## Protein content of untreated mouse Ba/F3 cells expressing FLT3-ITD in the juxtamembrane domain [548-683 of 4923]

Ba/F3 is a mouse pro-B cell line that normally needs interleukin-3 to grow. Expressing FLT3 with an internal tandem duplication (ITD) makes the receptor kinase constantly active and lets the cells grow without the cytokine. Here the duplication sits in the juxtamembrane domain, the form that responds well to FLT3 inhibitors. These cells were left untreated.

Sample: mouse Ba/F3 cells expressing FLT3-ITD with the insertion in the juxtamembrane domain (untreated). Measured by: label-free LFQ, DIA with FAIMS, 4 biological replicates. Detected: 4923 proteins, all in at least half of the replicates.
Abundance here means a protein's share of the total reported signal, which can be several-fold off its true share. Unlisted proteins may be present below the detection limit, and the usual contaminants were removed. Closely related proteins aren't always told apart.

{"Gene": "Pak2", "Description": "Serine/threonine-protein kinase PAK 2", "Share (%)": 0.035, "Found in": "4/4"}
{"Gene": "Pcbp2", "Description": "Poly(rC)-binding protein 2", "Share (%)": 0.035, "Found in": "4/4"}
{"Gene": "Psma2", "Description": "Proteasome subunit alpha type-2", "Share (%)": 0.035, "Found in": "4/4"}
{"Gene": "Slc25a4", "Description": "ADP/ATP translocase 1", "Share (%)": 0.035, "Found in": "4/4"}
{"Gene": "Vrk1", "Description": "Serine/threonine-protein kinase VRK1", "Share (%)": 0.035, "Found in": "4/4"}
{"Gene": "Acot7", "Description": "Cytosolic acyl coenzyme A thioester hydrolase", "Share (%)": 0.035, "Found in": "4/4"}
{"Gene": "Gpd2", "Description": "Glycerol-3-phosphate dehydrogenase, mitochondrial", "Share (%)": 0.035, "Found in": "4/4"}
{"Gene": "Uchl5", "Description": "Ubiquitin carboxyl-terminal hydrolase isozyme L5", "Share (%)": 0.035, "Found in": "4/4"}
{"Gene": "Lmna", "Description": "Prelamin-A/C", "Share (%)": 0.035, "Found in": "4/4"}
{"Gene": "Pc", "Description": "Pyruvate carboxylase, mitochondrial", "Share (%)": 0.035, "Found in": "4/4"}
{"Gene": "Mbnl1", "Description": "Muscleblind-like protein 1", "Share (%)": 0.035, "Found in": "4/4"}
{"Gene": "Pitrm1", "Description": "Presequence protease, mitochondrial", "Share (%)": 0.035, "Found in": "4/4"}
{"Gene": "Rab1a", "Description": "Ras-related protein Rab-1A", "Share (%)": 0.035, "Found in": "4/4"}
{"Gene": "Nop2", "Description": "28S rRNA (cytosine-C(5))-methyltransferase", "Share (%)": 0.034, "Found in": "4/4"}
{"Gene": "U2af2", "Description": "Splicing factor U2AF 65 kDa subunit", "Share (%)": 0.034, "Found in": "4/4"}
{"Gene": "Ddx46", "Description": "Probable ATP-dependent RNA helicase DDX46", "Share (%)": 0.034, "Found in": "4/4"}
{"Gene": "Npepps", "Description": "Puromycin-sensitive aminopeptidase", "Share (%)": 0.034, "Found in": "4/4"}
{"Gene": "Tubb2b/Tubb2a", "Description": "Tubulin beta-2B chain", "Share (%)": 0.034, "Found in": "4/4"}
{"Gene": "Npm1", "Description": "Nucleophosmin", "Share (%)": 0.034, "Found in": "4/4"}
{"Gene": "Usp7", "Description": "Ubiquitin carboxyl-terminal hydrolase 7", "Share (%)": 0.034, "Found in": "4/4"}
{"Gene": "Ddx18", "Description": "ATP-dependent RNA helicase DDX18", "Share (%)": 0.034, "Found in": "4/4"}
{"Gene": "Rab7a", "Description": "Ras-related protein Rab-7a", "Share (%)": 0.034, "Found in": "4/4"}
{"Gene": "Psmb2", "Description": "Proteasome subunit beta type-2", "Share (%)": 0.034, "Found in": "4/4"}
{"Gene": "Hcls1", "Description": "Hematopoietic lineage cell-specific protein", "Share (%)": 0.033, "Found in": "4/4"}
{"Gene": "Txnl1", "Description": "Thioredoxin-like protein 1", "Share (%)": 0.033, "Found in": "4/4"}
{"Gene": "Abcf1", "Description": "ATP-binding cassette sub-family F member 1", "Share (%)": 0.033, "Found in": "4/4"}
{"Gene": "Fus", "Description": "RNA-binding protein FUS", "Share (%)": 0.033, "Found in": "4/4"}
{"Gene": "Smc4", "Description": "Structural maintenance of chromosomes protein 4", "Share (%)": 0.033, "Found in": "4/4"}
{"Gene": "Cnbp", "Description": "CCHC-type zinc finger nucleic acid binding protein", "Share (%)": 0.033, "Found in": "4/4"}
{"Gene": "Adh5", "Description": "Alcohol dehydrogenase class-3", "Share (%)": 0.033, "Found in": "4/4"}
{"Gene": "Bola2", "Description": "BolA-like protein 2", "Share (%)": 0.033, "Found in": "4/4"}
{"Gene": "Numa1", "Description": "Nuclear mitotic apparatus protein 1", "Share (%)": 0.033, "Found in": "4/4"}
{"Gene": "Ube2d3", "Description": "Ubiquitin-conjugating enzyme E2 D3", "Share (%)": 0.033, "Found in": "4/4"}
{"Gene": "Psmc5", "Description": "26S proteasome regulatory subunit 8", "Share (%)": 0.033, "Found in": "4/4"}
{"Gene": "Prps2", "Description": "Ribose-phosphate pyrophosphokinase 2", "Share (%)": 0.033, "Found in": "4/4"}
{"Gene": "Vdac1", "Description": "Non-selective voltage-gated ion channel VDAC1", "Share (%)": 0.033, "Found in": "4/4"}
{"Gene": "Sf3a3", "Description": "Splicing factor 3A subunit 3", "Share (%)": 0.033, "Found in": "4/4"}
{"Gene": "Eif4g2", "Description": "Eukaryotic translation initiation factor 4 gamma 2", "Share (%)": 0.033, "Found in": "4/4"}
{"Gene": "Nup155", "Description": "Nuclear pore complex protein Nup155", "Share (%)": 0.033, "Found in": "4/4"}
{"Gene": "Psmb4", "Description": "Proteasome subunit beta type-4", "Share (%)": 0.033, "Found in": "4/4"}
{"Gene": "Pabpc4", "Description": "Polyadenylate-binding protein", "Share (%)": 0.033, "Found in": "4/4"}
{"Gene": "Gsr", "Description": "Glutathione reductase, mitochondrial", "Share (%)": 0.033, "Found in": "4/4"}
{"Gene": "Ppp6r3", "Description": "Serine/threonine-protein phosphatase 6 regulatory subunit 3", "Share (%)": 0.033, "Found in": "4/4"}
{"Gene": "Clic4", "Description": "Chloride intracellular channel protein 4", "Share (%)": 0.033, "Found in": "4/4"}
{"Gene": "Pum3", "Description": "Pumilio homolog 3", "Share (%)": 0.033, "Found in": "4/4"}
{"Gene": "Atp6v1a", "Description": "V-type proton ATPase catalytic subunit A", "Share (%)": 0.032, "Found in": "4/4"}
{"Gene": "Efhd2", "Description": "EF-hand domain-containing protein D2", "Share (%)": 0.032, "Found in": "4/4"}
{"Gene": "Rps6ka3", "Description": "Ribosomal protein S6 kinase alpha-3", "Share (%)": 0.032, "Found in": "4/4"}
{"Gene": "Copg1", "Description": "Coatomer subunit gamma-1", "Share (%)": 0.032, "Found in": "4/4"}
{"Gene": "Ubap2l", "Description": "Ubiquitin-associated protein 2-like", "Share (%)": 0.032, "Found in": "4/4"}
{"Gene": "Brix1", "Description": "Ribosome biogenesis protein BRX1 homolog", "Share (%)": 0.032, "Found in": "4/4"}
{"Gene": "Gtpbp4", "Description": "GTP-binding protein 4", "Share (%)": 0.032, "Found in": "4/4"}
{"Gene": "Hnrnph1", "Description": "Heterogeneous nuclear ribonucleoprotein H", "Share (%)": 0.032, "Found in": "4/4"}
{"Gene": "Arpc5", "Description": "Actin-related protein 2/3 complex subunit 5", "Share (%)": 0.032, "Found in": "4/4"}
{"Gene": "Rpe", "Description": "Ribulose-phosphate 3-epimerase", "Share (%)": 0.032, "Found in": "4/4"}
{"Gene": "Eif2s2", "Description": "Eukaryotic translation initiation factor 2 subunit 2", "Share (%)": 0.032, "Found in": "4/4"}
{"Gene": "Hnrnpr", "Description": "Heterogeneous nuclear ribonucleoprotein Q", "Share (%)": 0.031, "Found in": "4/4"}
{"Gene": "Ptpa", "Description": "Serine/threonine-protein phosphatase 2A activator", "Share (%)": 0.031, "Found in": "4/4"}
{"Gene": "Atp5mf", "Description": "ATP synthase F(0) complex subunit f, mitochondrial", "Share (%)": 0.031, "Found in": "4/4"}
{"Gene": "Cox6b1", "Description": "Cytochrome c oxidase subunit 6B1", "Share (%)": 0.031, "Found in": "4/4"}
{"Gene": "Ywhag", "Description": "14-3-3 protein gamma", "Share (%)": 0.031, "Found in": "4/4"}
{"Gene": "Ptpn6", "Description": "Tyrosine-protein phosphatase non-receptor type 6", "Share (%)": 0.031, "Found in": "4/4"}
{"Gene": "Rbmxl1", "Description": "RNA binding motif protein, X-linked-like-1", "Share (%)": 0.031, "Found in": "4/4"}
{"Gene": "Wars1", "Description": "Tryptophan--tRNA ligase, cytoplasmic", "Share (%)": 0.031, "Found in": "4/4"}
{"Gene": "Ak4", "Description": "Adenylate kinase 4, mitochondrial", "Share (%)": 0.031, "Found in": "4/4"}
{"Gene": "Rap1b", "Description": "Ras-related protein Rap-1b", "Share (%)": 0.031, "Found in": "4/4"}
{"Gene": "Nup205", "Description": "Nucleoporin 205", "Share (%)": 0.031, "Found in": "4/4"}
{"Gene": "Larp1", "Description": "La-related protein 1", "Share (%)": 0.031, "Found in": "4/4"}
{"Gene": "Elmo1", "Description": "Engulfment and cell motility protein 1", "Share (%)": 0.031, "Found in": "4/4"}
{"Gene": "Capg", "Description": "Macrophage-capping protein", "Share (%)": 0.031, "Found in": "4/4"}
{"Gene": "Eif1", "Description": "Eukaryotic translation initiation factor 1", "Share (%)": 0.031, "Found in": "4/4"}
{"Gene": "Usp14", "Description": "Ubiquitin carboxyl-terminal hydrolase 14", "Share (%)": 0.031, "Found in": "4/4"}
{"Gene": "Cope", "Description": "Coatomer subunit epsilon", "Share (%)": 0.031, "Found in": "4/4"}
{"Gene": "Gatd3", "Description": "Glutamine amidotransferase-like class 1 domain-containing protein 3, mitochondrial", "Share (%)": 0.031, "Found in": "4/4"}
{"Gene": "Vamp8", "Description": "Vesicle-associated membrane protein 8", "Share (%)": 0.031, "Found in": "4/4"}
{"Gene": "Rbm39", "Description": "RNA-binding protein 39", "Share (%)": 0.031, "Found in": "4/4"}
{"Gene": "RTRAF", "Description": "RNA transcription, translation and transport factor protein", "Share (%)": 0.031, "Found in": "4/4"}
{"Gene": "Msh2", "Description": "DNA mismatch repair protein Msh2", "Share (%)": 0.031, "Found in": "4/4"}
{"Gene": "Ces2g", "Description": "Carboxylic ester hydrolase", "Share (%)": 0.031, "Found in": "4/4"}
{"Gene": "Capn1", "Description": "Calpain-1 catalytic subunit", "Share (%)": 0.03, "Found in": "4/4"}
{"Gene": "Psma4", "Description": "Proteasome subunit alpha type-4", "Share (%)": 0.03, "Found in": "4/4"}
{"Gene": "Smu1", "Description": "WD40 repeat-containing protein SMU1", "Share (%)": 0.03, "Found in": "4/4"}
{"Gene": "Tomm70", "Description": "Mitochondrial import receptor subunit TOM70", "Share (%)": 0.03, "Found in": "4/4"}
{"Gene": "Tcerg1", "Description": "Transcription elongation regulator 1", "Share (%)": 0.03, "Found in": "4/4"}
{"Gene": "Ywhaq", "Description": "14-3-3 protein theta", "Share (%)": 0.03, "Found in": "4/4"}
{"Gene": "Eif2a", "Description": "Eukaryotic translation initiation factor 2A", "Share (%)": 0.03, "Found in": "4/4"}
{"Gene": "Psmd8", "Description": "26S proteasome non-ATPase regulatory subunit 8", "Share (%)": 0.03, "Found in": "4/4"}
{"Gene": "Gls", "Description": "Glutaminase kidney isoform, mitochondrial", "Share (%)": 0.03, "Found in": "4/4"}
{"Gene": "Khdrbs1", "Description": "KH domain-containing, RNA-binding, signal transduction-associated protein 1", "Share (%)": 0.03, "Found in": "4/4"}
{"Gene": "Grb2", "Description": "Growth factor receptor-bound protein 2", "Share (%)": 0.03, "Found in": "4/4"}
{"Gene": "Tnpo3", "Description": "Transportin-3", "Share (%)": 0.03, "Found in": "4/4"}
{"Gene": "Raly", "Description": "RNA-binding protein Raly", "Share (%)": 0.03, "Found in": "4/4"}
{"Gene": "Sfxn1", "Description": "Sideroflexin-1", "Share (%)": 0.03, "Found in": "4/4"}
{"Gene": "Cdc5l", "Description": "Cell division cycle 5-like protein", "Share (%)": 0.03, "Found in": "4/4"}
{"Gene": "Stt3a", "Description": "Dolichyl-diphosphooligosaccharide--protein glycosyltransferase subunit STT3A", "Share (%)": 0.03, "Found in": "4/4"}
{"Gene": "Atp5pb", "Description": "ATP synthase peripheral stalk subunit b, mitochondrial", "Share (%)": 0.03, "Found in": "4/4"}
{"Gene": "Ezr", "Description": "Ezrin", "Share (%)": 0.03, "Found in": "4/4"}
{"Gene": "Dpp3", "Description": "Dipeptidyl peptidase 3", "Share (%)": 0.03, "Found in": "4/4"}
{"Gene": "Septin1", "Description": "Septin-1", "Share (%)": 0.029, "Found in": "4/4"}
{"Gene": "Eif6", "Description": "Eukaryotic translation initiation factor 6", "Share (%)": 0.029, "Found in": "4/4"}
{"Gene": "Prkcsh", "Description": "Glucosidase 2 subunit beta", "Share (%)": 0.029, "Found in": "4/4"}
{"Gene": "Raver1", "Description": "Ribonucleoprotein PTB-binding 1", "Share (%)": 0.029, "Found in": "4/4"}
{"Gene": "Ppat", "Description": "Amidophosphoribosyltransferase", "Share (%)": 0.029, "Found in": "4/4"}
{"Gene": "Ppp2ca", "Description": "Serine/threonine-protein phosphatase 2A catalytic subunit alpha isoform", "Share (%)": 0.029, "Found in": "4/4"}
{"Gene": "Arhgef1", "Description": "Rho guanine nucleotide exchange factor 1", "Share (%)": 0.029, "Found in": "4/4"}
{"Gene": "Rab11b", "Description": "Ras-related protein Rab-11B", "Share (%)": 0.029, "Found in": "4/4"}
{"Gene": "Tm9sf3", "Description": "Transmembrane 9 superfamily member 3", "Share (%)": 0.029, "Found in": "4/4"}
{"Gene": "Pycr2", "Description": "Pyrroline-5-carboxylate reductase 2", "Share (%)": 0.029, "Found in": "4/4"}
{"Gene": "Cat", "Description": "Catalase", "Share (%)": 0.029, "Found in": "4/4"}
{"Gene": "Adss2", "Description": "Adenylosuccinate synthetase isozyme 2", "Share (%)": 0.029, "Found in": "4/4"}
{"Gene": "Rangap1", "Description": "Ran GTPase-activating protein 1", "Share (%)": 0.029, "Found in": "4/4"}
{"Gene": "Nup93", "Description": "Nuclear pore complex protein Nup93", "Share (%)": 0.029, "Found in": "4/4"}
{"Gene": "Glg1", "Description": "Golgi apparatus protein 1", "Share (%)": 0.029, "Found in": "4/4"}
{"Gene": "Psmd12", "Description": "26S proteasome non-ATPase regulatory subunit 12", "Share (%)": 0.028, "Found in": "4/4"}
{"Gene": "Atxn10", "Description": "Ataxin-10", "Share (%)": 0.028, "Found in": "4/4"}
{"Gene": "Sms", "Description": "Spermine synthase", "Share (%)": 0.028, "Found in": "4/4"}
{"Gene": "Tardbp", "Description": "TAR DNA-binding protein 43", "Share (%)": 0.028, "Found in": "4/4"}
{"Gene": "Elavl1", "Description": "ELAV-like protein 1", "Share (%)": 0.028, "Found in": "4/4"}
{"Gene": "Ube2l3", "Description": "Ubiquitin-conjugating enzyme E2 L3", "Share (%)": 0.028, "Found in": "4/4"}
{"Gene": "Eif4a3", "Description": "Eukaryotic initiation factor 4A-III", "Share (%)": 0.028, "Found in": "4/4"}
{"Gene": "Itgb1", "Description": "Integrin beta-1", "Share (%)": 0.028, "Found in": "4/4"}
{"Gene": "Cstdc4", "Description": "Cystatin domain containing 4", "Share (%)": 0.028, "Found in": "4/4"}
{"Gene": "Cab39", "Description": "Calcium-binding protein 39", "Share (%)": 0.028, "Found in": "4/4"}
{"Gene": "Ttll12", "Description": "Tubulin--tyrosine ligase-like protein 12", "Share (%)": 0.028, "Found in": "4/4"}
{"Gene": "H1-5", "Description": "Histone H1.5", "Share (%)": 0.028, "Found in": "2/4"}
{"Gene": "Rbm25", "Description": "RNA-binding protein 25", "Share (%)": 0.028, "Found in": "4/4"}
{"Gene": "Sec61a1", "Description": "Protein transport protein Sec61 subunit alpha isoform 1", "Share (%)": 0.028, "Found in": "4/4"}
{"Gene": "Psma6", "Description": "Proteasome subunit alpha type-6", "Share (%)": 0.028, "Found in": "4/4"}
{"Gene": "Ddx42", "Description": "ATP-dependent RNA helicase DDX42", "Share (%)": 0.028, "Found in": "4/4"}
{"Gene": "Ndufs1", "Description": "NADH-ubiquinone oxidoreductase 75 kDa subunit, mitochondrial", "Share (%)": 0.028, "Found in": "4/4"}
{"Gene": "Tuba8", "Description": "Tubulin alpha-8 chain", "Share (%)": 0.028, "Found in": "4/4"}
{"Gene": "Anxa1", "Description": "Annexin A1", "Share (%)": 0.028, "Found in": "4/4"}
{"Gene": "Map2k1", "Description": "Dual specificity mitogen-activated protein kinase kinase 1", "Share (%)": 0.028, "Found in": "4/4"}
{"Gene": "Exosc10", "Description": "Exosome complex component 10", "Share (%)": 0.028, "Found in": "4/4"}
{"Gene": "Dnajb11", "Description": "DnaJ homolog subfamily B member 11", "Share (%)": 0.028, "Found in": "4/4"}
{"Gene": "Ccdc6", "Description": "Coiled-coil domain-containing protein 6", "Share (%)": 0.028, "Found in": "4/4"}